# Exoproteome of Prochlorococcus sp. MIT9313 grown in Pro99 medium at 15 µmol photons m⁻² s⁻¹ and 22 °C

Prochlorococcus sp. MIT9313 is a low-light-adapted marine cyanobacterium. It was grown in the nutrient-rich Pro99 medium at 22 °C under 15 µmol photons m⁻² s⁻¹. The culture supernatant was cleared of cells by centrifugation and 0.2 µm filtration, and the proteins it contained were precipitated and identified. In this medium the strain stays in suspension, and the study links that to a type IV pilus built from the pilin PilA1.

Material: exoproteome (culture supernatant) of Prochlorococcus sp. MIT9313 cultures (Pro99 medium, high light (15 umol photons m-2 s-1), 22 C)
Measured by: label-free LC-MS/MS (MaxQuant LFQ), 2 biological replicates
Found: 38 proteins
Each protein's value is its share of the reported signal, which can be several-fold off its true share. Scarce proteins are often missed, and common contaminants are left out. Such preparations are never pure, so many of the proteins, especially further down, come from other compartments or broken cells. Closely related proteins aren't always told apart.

| gene | protein id | protein | amount (ppm) |
| --- | --- | --- | --- |
| som | Q7V4H2 | Possible porin | 560000 |
| petF | Q7TUS8 | 2Fe-2S Ferredoxin:Ferredoxin | 70000 |
| futA1,sfuA | Q7V8P8 | Putative iron ABC transporter, substrate binding protein | 53000 |
| PMT_1517 | Q7V5N4 | Possible ABC transporter, solute binding protein | 42000 |
| pepN | Q7V6U1 | Probable aminopeptidase N | 33000 |
| PMT_1522 | Q7V5N0 | DUF1254 domain-containing protein | 25000 |
| PMT_1521 | Q7V5N1 | DUF1254 domain-containing protein | 21000 |
| PMT_1619 | Q7TUQ6 | Possible Protein phosphatase 2C | 15000 |
| PMT_1636 | Q7V5C8 | Possible serine protease | 14000 |
| petH | Q7TUW1 | Ferredoxin--NADP reductase | 13000 |
| PMT_1093 | Q7V6Q3 | Uncharacterized protein | 13000 |
| cbbE | Q7V807 | Ribulose-phosphate 3-epimerase | 13000 |
| PMT_1600 | Q7V5G0 | DUF3747 domain-containing protein | 11000 |
| PMT_1098 | Q7V6P8 | Possible cAMP phosphodiesterases class-II | 10000 |
| PMT_1413 | Q7V5X2 | Chloroplast outer envelope membrane protein homolog | 10000 |
| cysK1 | Q7V8V1 | Cysteine synthase | 9900 |
| hemL | Q7V677 | Glutamate-1-semialdehyde 2,1-aminomutase | 9400 |
| PMT_0993 | Q7V6Y4 | Phosphate-binding protein | 8400 |
| PMT_1874 | Q7V4S1 | Conserved hypothetical | 7600 |
| tpx | Q7V7J1 | Thioredoxin peroxidase | 7200 |
| PMT_1523 | Q7V5M9 | Lipoprotein | 7200 |
| PMT_0443 | Q7V8B6 | Conserved hypothetical | 5700 |
| lpdA | Q7V8K8 | Dihydrolipoyl dehydrogenase | 5500 |
| PMT_0776 | Q7V7H0 | Carboxyl-terminal processing protease | 5300 |
| urtA | Q7V3V9 | Putative urea ABC transporter, substrate binding protein | 4000 |
| PMT_0642 | Q7V7U1 | Curli production assembly/transport component CsgG | 3800 |
| tpiA | Q7V7D2 | Triosephosphate isomerase | 3700 |
| DHSS | Q7V9B1 | Soluble hydrogenase small subunit | 3500 |
| metK | Q7V5A2 | S-adenosylmethionine synthase | 3500 |
| PMT_1515 | Q7V5N6 | Sulfatase | 2800 |
| glnA | Q7V7X8 | Glutamine synthetase | 2400 |
| PMT_2102 | Q7V465 | Uncharacterized protein | 2200 |
| PMT_1297 | Q7V676 | Amidase domain-containing protein | 1900 |
| dapL | Q7V4Z3 | LL-diaminopimelate aminotransferase | 1200 |
| PMT_1986 | Q7V4G6 | UPF0367 protein PMT_1986 | 1000 |
| ilvC | Q7V8M5 | Ketol-acid reductoisomerase (NADP(+)) | 610 |
| gshR | Q7V894 | Probable glutathione reductase (NADPH) | 540 |
| agt | Q7V7X9 | Serine:pyruvate/alanine:glyoxylate aminotransferase | 380 |

A putative porin dominates the list by a wide margin. It is followed by periplasmic substrate-binding proteins for iron, phosphate, urea and other solutes, and by peptidases and a sulfatase, which fits a cell-surface and periplasmic secretome. Cytoplasmic proteins such as ferredoxin, triosephosphate isomerase, glutamine synthetase and S-adenosylmethionine synthase probably come from some cell lysis.